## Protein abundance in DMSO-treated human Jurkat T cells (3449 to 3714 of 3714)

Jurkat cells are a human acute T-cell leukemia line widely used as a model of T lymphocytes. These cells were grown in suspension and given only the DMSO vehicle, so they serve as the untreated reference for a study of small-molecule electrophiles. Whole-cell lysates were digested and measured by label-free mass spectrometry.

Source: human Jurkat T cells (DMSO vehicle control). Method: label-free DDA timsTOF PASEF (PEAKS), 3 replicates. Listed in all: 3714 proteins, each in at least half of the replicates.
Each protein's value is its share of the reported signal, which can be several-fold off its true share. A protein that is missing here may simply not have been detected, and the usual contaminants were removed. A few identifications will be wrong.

{"gene": "VPS33A", "amount (ppm)": 3.4, "seen_in": "2/3"}
{"gene": "SMAP2", "amount (ppm)": 3.4, "seen_in": "2/3"}
{"gene": "HMGN4", "amount (ppm)": 3.4, "seen_in": "2/3"}
{"gene": "EIF4G3", "amount (ppm)": 3.4, "seen_in": "2/3"}
{"gene": "DENND10", "amount (ppm)": 3.4, "seen_in": "3/3"}
{"gene": "TENT2", "amount (ppm)": 3.3, "seen_in": "3/3"}
{"gene": "ALAD", "amount (ppm)": 3.3, "seen_in": "3/3"}
{"gene": "KHDC4", "amount (ppm)": 3.3, "seen_in": "3/3"}
{"gene": "RAF1", "amount (ppm)": 3.3, "seen_in": "2/3"}
{"gene": "NOP9", "amount (ppm)": 3.3, "seen_in": "3/3"}
{"gene": "TLN2", "amount (ppm)": 3.3, "seen_in": "3/3"}
{"gene": "TNFAIP8", "amount (ppm)": 3.3, "seen_in": "2/3"}
{"gene": "SMAD4", "amount (ppm)": 3.3, "seen_in": "2/3"}
{"gene": "RNF169", "amount (ppm)": 3.3, "seen_in": "3/3"}
{"gene": "PALS2", "amount (ppm)": 3.3, "seen_in": "3/3"}
{"gene": "SETD1A", "amount (ppm)": 3.3, "seen_in": "3/3"}
{"gene": "RBM38", "amount (ppm)": 3.3, "seen_in": "2/3"}
{"gene": "SPIN1", "amount (ppm)": 3.3, "seen_in": "2/3"}
{"gene": "MED31", "amount (ppm)": 3.3, "seen_in": "3/3"}
{"gene": "TOPBP1", "amount (ppm)": 3.2, "seen_in": "3/3"}
{"gene": "TRAFD1", "amount (ppm)": 3.2, "seen_in": "3/3"}
{"gene": "ATXN7L3B", "amount (ppm)": 3.2, "seen_in": "2/3"}
{"gene": "SLC38A2", "amount (ppm)": 3.2, "seen_in": "2/3"}
{"gene": "AURKB", "amount (ppm)": 3.2, "seen_in": "3/3"}
{"gene": "VPS26C", "amount (ppm)": 3.2, "seen_in": "2/3"}
{"gene": "MTNAP1", "amount (ppm)": 3.2, "seen_in": "2/3"}
{"gene": "EGLN1", "amount (ppm)": 3.2, "seen_in": "3/3"}
{"gene": "MVB12B", "amount (ppm)": 3.2, "seen_in": "3/3"}
{"gene": "RABEPK", "amount (ppm)": 3.2, "seen_in": "3/3"}
{"gene": "UAP1L1", "amount (ppm)": 3.2, "seen_in": "3/3"}
{"gene": "FAM32A", "amount (ppm)": 3.2, "seen_in": "2/3"}
{"gene": "MRPL2", "amount (ppm)": 3.2, "seen_in": "2/3"}
{"gene": "ATP6V1D", "amount (ppm)": 3.2, "seen_in": "2/3"}
{"gene": "EHBP1", "amount (ppm)": 3.1, "seen_in": "3/3"}
{"gene": "PSMG2", "amount (ppm)": 3.1, "seen_in": "2/3"}
{"gene": "MORC3", "amount (ppm)": 3.1, "seen_in": "3/3"}
{"gene": "STX7", "amount (ppm)": 3.1, "seen_in": "2/3"}
{"gene": "RAB3IP", "amount (ppm)": 3.1, "seen_in": "3/3"}
{"gene": "CBS", "amount (ppm)": 3.1, "seen_in": "2/3"}
{"gene": "SP1", "amount (ppm)": 3.1, "seen_in": "2/3"}
{"gene": "GOLPH3", "amount (ppm)": 3, "seen_in": "3/3"}
{"gene": "ZMIZ1", "amount (ppm)": 3, "seen_in": "2/3"}
{"gene": "MTMR6", "amount (ppm)": 3, "seen_in": "3/3"}
{"gene": "RIOX2", "amount (ppm)": 3, "seen_in": "2/3"}
{"gene": "NAA20", "amount (ppm)": 3, "seen_in": "3/3"}
{"gene": "SDF4", "amount (ppm)": 3, "seen_in": "3/3"}
{"gene": "CENPK", "amount (ppm)": 3, "seen_in": "3/3"}
{"gene": "ARFGEF2", "amount (ppm)": 3, "seen_in": "3/3"}
{"gene": "GOLGA5", "amount (ppm)": 3, "seen_in": "2/3"}
{"gene": "MYBL2", "amount (ppm)": 3, "seen_in": "2/3"}
{"gene": "KIF3B", "amount (ppm)": 3, "seen_in": "2/3"}
{"gene": "ZNF24", "amount (ppm)": 3, "seen_in": "2/3"}
{"gene": "BRD8", "amount (ppm)": 2.9, "seen_in": "3/3"}
{"gene": "IMPA2", "amount (ppm)": 2.9, "seen_in": "3/3"}
{"gene": "BORCS7", "amount (ppm)": 2.9, "seen_in": "3/3"}
{"gene": "APMAP", "amount (ppm)": 2.9, "seen_in": "2/3"}
{"gene": "USP34", "amount (ppm)": 2.9, "seen_in": "3/3"}
{"gene": "PPIL2", "amount (ppm)": 2.9, "seen_in": "3/3"}
{"gene": "CIZ1", "amount (ppm)": 2.9, "seen_in": "2/3"}
{"gene": "DMAP1", "amount (ppm)": 2.9, "seen_in": "3/3"}
{"gene": "GADD45GIP1", "amount (ppm)": 2.9, "seen_in": "3/3"}
{"gene": "DHX33", "amount (ppm)": 2.9, "seen_in": "2/3"}
{"gene": "TBC1D2B", "amount (ppm)": 2.9, "seen_in": "2/3"}
{"gene": "ANKRD44", "amount (ppm)": 2.9, "seen_in": "2/3"}
{"gene": "PIK3C3", "amount (ppm)": 2.9, "seen_in": "3/3"}
{"gene": "POLR1D", "amount (ppm)": 2.9, "seen_in": "3/3"}
{"gene": "VPS35L", "amount (ppm)": 2.8, "seen_in": "2/3"}
{"gene": "NUP42", "amount (ppm)": 2.8, "seen_in": "3/3"}
{"gene": "CCS", "amount (ppm)": 2.8, "seen_in": "2/3"}
{"gene": "MAPT", "amount (ppm)": 2.8, "seen_in": "2/3"}
{"gene": "COG2", "amount (ppm)": 2.8, "seen_in": "2/3"}
{"gene": "DHRS7", "amount (ppm)": 2.8, "seen_in": "3/3"}
{"gene": "ZNF740", "amount (ppm)": 2.8, "seen_in": "2/3"}
{"gene": "RAB11FIP1", "amount (ppm)": 2.8, "seen_in": "3/3"}
{"gene": "SINHCAF", "amount (ppm)": 2.7, "seen_in": "2/3"}
{"gene": "DTNBP1", "amount (ppm)": 2.7, "seen_in": "2/3"}
{"gene": "DCPS", "amount (ppm)": 2.7, "seen_in": "3/3"}
{"gene": "KHDRBS3", "amount (ppm)": 2.7, "seen_in": "3/3"}
{"gene": "ERLIN2", "amount (ppm)": 2.7, "seen_in": "2/3"}
{"gene": "IGBP1", "amount (ppm)": 2.7, "seen_in": "3/3"}
{"gene": "GCC1", "amount (ppm)": 2.7, "seen_in": "2/3"}
{"gene": "ZNF148", "amount (ppm)": 2.7, "seen_in": "3/3"}
{"gene": "SHTN1", "amount (ppm)": 2.6, "seen_in": "2/3"}
{"gene": "TTPAL", "amount (ppm)": 2.6, "seen_in": "3/3"}
{"gene": "FAS", "amount (ppm)": 2.6, "seen_in": "2/3"}
{"gene": "GNB4", "amount (ppm)": 2.6, "seen_in": "2/3"}
{"gene": "FBXO22", "amount (ppm)": 2.6, "seen_in": "2/3"}
{"gene": "SCAF8", "amount (ppm)": 2.6, "seen_in": "2/3"}
{"gene": "ERI1", "amount (ppm)": 2.6, "seen_in": "2/3"}
{"gene": "CARNMT1", "amount (ppm)": 2.6, "seen_in": "3/3"}
{"gene": "TNRC6B", "amount (ppm)": 2.6, "seen_in": "3/3"}
{"gene": "TBC1D13", "amount (ppm)": 2.6, "seen_in": "2/3"}
{"gene": "NUDT4B", "amount (ppm)": 2.6, "seen_in": "2/3"}
{"gene": "VAC14", "amount (ppm)": 2.6, "seen_in": "2/3"}
{"gene": "NT5C3A", "amount (ppm)": 2.6, "seen_in": "3/3"}
{"gene": "GCAT", "amount (ppm)": 2.6, "seen_in": "2/3"}
{"gene": "WIZ", "amount (ppm)": 2.6, "seen_in": "2/3"}
{"gene": "L2HGDH", "amount (ppm)": 2.6, "seen_in": "3/3"}
{"gene": "METTL16", "amount (ppm)": 2.6, "seen_in": "3/3"}
{"gene": "ACTR10", "amount (ppm)": 2.6, "seen_in": "2/3"}
{"gene": "CBX2", "amount (ppm)": 2.5, "seen_in": "3/3"}
{"gene": "HSDL1", "amount (ppm)": 2.5, "seen_in": "3/3"}
{"gene": "SRSF4", "amount (ppm)": 2.5, "seen_in": "2/3"}
{"gene": "GOLM2", "amount (ppm)": 2.5, "seen_in": "3/3"}
{"gene": "EXOG", "amount (ppm)": 2.5, "seen_in": "3/3"}
{"gene": "COIL", "amount (ppm)": 2.5, "seen_in": "3/3"}
{"gene": "TRIT1", "amount (ppm)": 2.5, "seen_in": "2/3"}
{"gene": "GNL3L", "amount (ppm)": 2.5, "seen_in": "3/3"}
{"gene": "SLC39A6", "amount (ppm)": 2.5, "seen_in": "2/3"}
{"gene": "EMC8", "amount (ppm)": 2.5, "seen_in": "2/3"}
{"gene": "STX5", "amount (ppm)": 2.4, "seen_in": "3/3"}
{"gene": "REXO4", "amount (ppm)": 2.4, "seen_in": "2/3"}
{"gene": "RSBN1", "amount (ppm)": 2.4, "seen_in": "2/3"}
{"gene": "BAG3", "amount (ppm)": 2.4, "seen_in": "2/3"}
{"gene": "CD3G", "amount (ppm)": 2.4, "seen_in": "3/3"}
{"gene": "ITPR2", "amount (ppm)": 2.4, "seen_in": "2/3"}
{"gene": "ALG5", "amount (ppm)": 2.4, "seen_in": "2/3"}
{"gene": "TGOLN2", "amount (ppm)": 2.4, "seen_in": "2/3"}
{"gene": "CRK", "amount (ppm)": 2.4, "seen_in": "2/3"}
{"gene": "RTN3", "amount (ppm)": 2.4, "seen_in": "2/3"}
{"gene": "TTC19", "amount (ppm)": 2.4, "seen_in": "2/3"}
{"gene": "RBM45", "amount (ppm)": 2.4, "seen_in": "3/3"}
{"gene": "PTBP2", "amount (ppm)": 2.3, "seen_in": "2/3"}
{"gene": "ELF2", "amount (ppm)": 2.3, "seen_in": "2/3"}
{"gene": "NKIRAS2", "amount (ppm)": 2.3, "seen_in": "3/3"}
{"gene": "UNC119B", "amount (ppm)": 2.3, "seen_in": "2/3"}
{"gene": "MAP2K5", "amount (ppm)": 2.3, "seen_in": "2/3"}
{"gene": "YTHDC2", "amount (ppm)": 2.3, "seen_in": "2/3"}
{"gene": "LACTB2", "amount (ppm)": 2.3, "seen_in": "3/3"}
{"gene": "KCTD10", "amount (ppm)": 2.3, "seen_in": "2/3"}
{"gene": "LGALS3BP", "amount (ppm)": 2.3, "seen_in": "3/3"}
{"gene": "ING3", "amount (ppm)": 2.2, "seen_in": "2/3"}
{"gene": "UTP11", "amount (ppm)": 2.2, "seen_in": "3/3"}
{"gene": "EEF1A2", "amount (ppm)": 2.2, "seen_in": "2/3"}
{"gene": "CD247", "amount (ppm)": 2.2, "seen_in": "2/3"}
{"gene": "SCML2", "amount (ppm)": 2.2, "seen_in": "2/3"}
{"gene": "RALGAPB", "amount (ppm)": 2.2, "seen_in": "2/3"}
{"gene": "CCDC32", "amount (ppm)": 2.2, "seen_in": "2/3"}
{"gene": "RAD54L2", "amount (ppm)": 2.2, "seen_in": "2/3"}
{"gene": "VPS41", "amount (ppm)": 2.2, "seen_in": "2/3"}
{"gene": "PNISR", "amount (ppm)": 2.2, "seen_in": "2/3"}
{"gene": "NDUFAF1", "amount (ppm)": 2.2, "seen_in": "2/3"}
{"gene": "RNASEL", "amount (ppm)": 2.1, "seen_in": "2/3"}
{"gene": "TRAF5", "amount (ppm)": 2.1, "seen_in": "2/3"}
{"gene": "ERGIC3", "amount (ppm)": 2.1, "seen_in": "2/3"}
{"gene": "RAB5B", "amount (ppm)": 2.1, "seen_in": "2/3"}
{"gene": "FSD1L", "amount (ppm)": 2.1, "seen_in": "2/3"}
{"gene": "NR3C1", "amount (ppm)": 2.1, "seen_in": "2/3"}
{"gene": "KAT5", "amount (ppm)": 2.1, "seen_in": "3/3"}
{"gene": "SLC25A12", "amount (ppm)": 2.1, "seen_in": "2/3"}
{"gene": "SS18L1", "amount (ppm)": 2.1, "seen_in": "2/3"}
{"gene": "RASGRP2", "amount (ppm)": 2.1, "seen_in": "3/3"}
{"gene": "PCGF6", "amount (ppm)": 2, "seen_in": "2/3"}
{"gene": "ERC1", "amount (ppm)": 2, "seen_in": "2/3"}
{"gene": "ZEB1", "amount (ppm)": 2, "seen_in": "3/3"}
{"gene": "SOX4", "amount (ppm)": 2, "seen_in": "2/3"}
{"gene": "MEMO1", "amount (ppm)": 1.9, "seen_in": "2/3"}
{"gene": "GLE1", "amount (ppm)": 1.9, "seen_in": "2/3"}
{"gene": "UBASH3A", "amount (ppm)": 1.9, "seen_in": "2/3"}
{"gene": "LSS", "amount (ppm)": 1.9, "seen_in": "2/3"}
{"gene": "BMP2K", "amount (ppm)": 1.9, "seen_in": "2/3"}
{"gene": "PPP3CB", "amount (ppm)": 1.9, "seen_in": "2/3"}
{"gene": "CKAP2L", "amount (ppm)": 1.9, "seen_in": "2/3"}
{"gene": "MTRES1", "amount (ppm)": 1.9, "seen_in": "2/3"}
{"gene": "ALCAM", "amount (ppm)": 1.9, "seen_in": "3/3"}
{"gene": "PRUNE1", "amount (ppm)": 1.9, "seen_in": "2/3"}
{"gene": "POLR3H", "amount (ppm)": 1.9, "seen_in": "3/3"}
{"gene": "PPM1H", "amount (ppm)": 1.8, "seen_in": "2/3"}
{"gene": "VPS37A", "amount (ppm)": 1.8, "seen_in": "3/3"}
{"gene": "KDM5A", "amount (ppm)": 1.8, "seen_in": "3/3"}
{"gene": "TANK", "amount (ppm)": 1.8, "seen_in": "2/3"}
{"gene": "TUT7", "amount (ppm)": 1.8, "seen_in": "2/3"}
{"gene": "XPNPEP3", "amount (ppm)": 1.8, "seen_in": "2/3"}
{"gene": "PTCD1", "amount (ppm)": 1.8, "seen_in": "2/3"}
{"gene": "HERC5", "amount (ppm)": 1.8, "seen_in": "3/3"}
{"gene": "SDHD", "amount (ppm)": 1.8, "seen_in": "2/3"}
{"gene": "FOCAD", "amount (ppm)": 1.7, "seen_in": "3/3"}
{"gene": "PRKAR1B", "amount (ppm)": 1.7, "seen_in": "2/3"}
{"gene": "SSBP4", "amount (ppm)": 1.7, "seen_in": "3/3"}
{"gene": "MRPS34", "amount (ppm)": 1.7, "seen_in": "2/3"}
{"gene": "ATP6V0A2", "amount (ppm)": 1.7, "seen_in": "2/3"}
{"gene": "CCNH", "amount (ppm)": 1.7, "seen_in": "2/3"}
{"gene": "BAZ2A", "amount (ppm)": 1.6, "seen_in": "2/3"}
{"gene": "SLC44A1", "amount (ppm)": 1.6, "seen_in": "2/3"}
{"gene": "MIER3", "amount (ppm)": 1.6, "seen_in": "3/3"}
{"gene": "PDPR", "amount (ppm)": 1.6, "seen_in": "3/3"}
{"gene": "SCAF1", "amount (ppm)": 1.6, "seen_in": "2/3"}
{"gene": "TRMT1", "amount (ppm)": 1.6, "seen_in": "2/3"}
{"gene": "TBC1D23", "amount (ppm)": 1.6, "seen_in": "3/3"}
{"gene": "PCCB", "amount (ppm)": 1.6, "seen_in": "2/3"}
{"gene": "DECR2", "amount (ppm)": 1.6, "seen_in": "2/3"}
{"gene": "HOMER3", "amount (ppm)": 1.6, "seen_in": "2/3"}
{"gene": "GTPBP1", "amount (ppm)": 1.6, "seen_in": "2/3"}
{"gene": "SIRT2", "amount (ppm)": 1.6, "seen_in": "2/3"}
{"gene": "TOP3B", "amount (ppm)": 1.6, "seen_in": "2/3"}
{"gene": "UBE4B", "amount (ppm)": 1.6, "seen_in": "2/3"}
{"gene": "SMPD4", "amount (ppm)": 1.5, "seen_in": "2/3"}
{"gene": "PIP4K2B", "amount (ppm)": 1.5, "seen_in": "3/3"}
{"gene": "UTRN", "amount (ppm)": 1.5, "seen_in": "3/3"}
{"gene": "NAXD", "amount (ppm)": 1.5, "seen_in": "2/3"}
{"gene": "TOMM20", "amount (ppm)": 1.5, "seen_in": "2/3"}
{"gene": "STX18", "amount (ppm)": 1.5, "seen_in": "2/3"}
{"gene": "ASPSCR1", "amount (ppm)": 1.5, "seen_in": "2/3"}
{"gene": "KAT6A", "amount (ppm)": 1.5, "seen_in": "3/3"}
{"gene": "CTTN", "amount (ppm)": 1.5, "seen_in": "3/3"}
{"gene": "CCDC88A", "amount (ppm)": 1.5, "seen_in": "2/3"}
{"gene": "FXR2", "amount (ppm)": 1.5, "seen_in": "2/3"}
{"gene": "PASK", "amount (ppm)": 1.5, "seen_in": "2/3"}
{"gene": "B3GLCT", "amount (ppm)": 1.5, "seen_in": "2/3"}
{"gene": "RPS6KA5", "amount (ppm)": 1.5, "seen_in": "2/3"}
{"gene": "PCNT", "amount (ppm)": 1.5, "seen_in": "3/3"}
{"gene": "NMD3", "amount (ppm)": 1.5, "seen_in": "2/3"}
{"gene": "UTP23", "amount (ppm)": 1.4, "seen_in": "2/3"}
{"gene": "OXSM", "amount (ppm)": 1.4, "seen_in": "2/3"}
{"gene": "ATP11B", "amount (ppm)": 1.4, "seen_in": "2/3"}
{"gene": "RFX7", "amount (ppm)": 1.4, "seen_in": "2/3"}
{"gene": "TMEM214", "amount (ppm)": 1.4, "seen_in": "2/3"}
{"gene": "GALK2", "amount (ppm)": 1.4, "seen_in": "2/3"}
{"gene": "AIF1L", "amount (ppm)": 1.4, "seen_in": "2/3"}
{"gene": "HRAS", "amount (ppm)": 1.4, "seen_in": "2/3"}
{"gene": "MAPKAPK2", "amount (ppm)": 1.3, "seen_in": "2/3"}
{"gene": "GAS7", "amount (ppm)": 1.3, "seen_in": "3/3"}
{"gene": "KIFAP3", "amount (ppm)": 1.3, "seen_in": "2/3"}
{"gene": "ANAPC5", "amount (ppm)": 1.3, "seen_in": "2/3"}
{"gene": "TRAPPC11", "amount (ppm)": 1.3, "seen_in": "2/3"}
{"gene": "DSP", "amount (ppm)": 1.3, "seen_in": "2/3"}
{"gene": "BIN1", "amount (ppm)": 1.3, "seen_in": "2/3"}
{"gene": "CWF19L2", "amount (ppm)": 1.3, "seen_in": "2/3"}
{"gene": "RWDD4", "amount (ppm)": 1.2, "seen_in": "2/3"}
{"gene": "TAX1BP1", "amount (ppm)": 1.2, "seen_in": "2/3"}
{"gene": "MARK2", "amount (ppm)": 1.2, "seen_in": "2/3"}
{"gene": "LIN9", "amount (ppm)": 1.2, "seen_in": "2/3"}
{"gene": "CCDC9", "amount (ppm)": 1.2, "seen_in": "2/3"}
{"gene": "GDAP1", "amount (ppm)": 1.2, "seen_in": "2/3"}
{"gene": "SALL2", "amount (ppm)": 1.2, "seen_in": "2/3"}
{"gene": "RBM4B", "amount (ppm)": 1.2, "seen_in": "2/3"}
{"gene": "MOCS1", "amount (ppm)": 1.2, "seen_in": "3/3"}
{"gene": "EMSY", "amount (ppm)": 1.2, "seen_in": "2/3"}
{"gene": "TRMT61B", "amount (ppm)": 1.1, "seen_in": "2/3"}
{"gene": "PI4K2A", "amount (ppm)": 1.1, "seen_in": "2/3"}
{"gene": "DOCK11", "amount (ppm)": 1.1, "seen_in": "2/3"}
{"gene": "MBNL3", "amount (ppm)": 1.1, "seen_in": "2/3"}
{"gene": "SP110", "amount (ppm)": 1.1, "seen_in": "2/3"}
{"gene": "WBP2", "amount (ppm)": 1.1, "seen_in": "3/3"}
{"gene": "DHX38", "amount (ppm)": 1.1, "seen_in": "3/3"}
{"gene": "TRIM38", "amount (ppm)": 1, "seen_in": "2/3"}
{"gene": "RBM15B", "amount (ppm)": 1, "seen_in": "2/3"}
{"gene": "RAP2C", "amount (ppm)": 1, "seen_in": "2/3"}
{"gene": "EML2", "amount (ppm)": 1, "seen_in": "2/3"}
{"gene": "HSPA2", "amount (ppm)": 0.99, "seen_in": "2/3"}
{"gene": "VPS50", "amount (ppm)": 0.97, "seen_in": "2/3"}
{"gene": "MRPL16", "amount (ppm)": 0.97, "seen_in": "2/3"}
{"gene": "LSAMP", "amount (ppm)": 0.97, "seen_in": "2/3"}
{"gene": "TDRD7", "amount (ppm)": 0.95, "seen_in": "2/3"}
{"gene": "CDC37L1", "amount (ppm)": 0.94, "seen_in": "3/3"}
{"gene": "TBC1D22B", "amount (ppm)": 0.92, "seen_in": "2/3"}
{"gene": "LNPEP", "amount (ppm)": 0.91, "seen_in": "2/3"}
{"gene": "MED10", "amount (ppm)": 0.87, "seen_in": "2/3"}
{"gene": "VPS53", "amount (ppm)": 0.85, "seen_in": "2/3"}
{"gene": "DCAF11", "amount (ppm)": 0.79, "seen_in": "2/3"}
{"gene": "BDH1", "amount (ppm)": 0.73, "seen_in": "2/3"}
{"gene": "XPO6", "amount (ppm)": 0.7, "seen_in": "2/3"}
{"gene": "TAOK1", "amount (ppm)": 0.58, "seen_in": "2/3"}
{"gene": "BEND3", "amount (ppm)": 0.56, "seen_in": "2/3"}
{"gene": "MAPK8", "amount (ppm)": 0.53, "seen_in": "2/3"}
{"gene": "NAT1", "amount (ppm)": 0.4, "seen_in": "2/3"}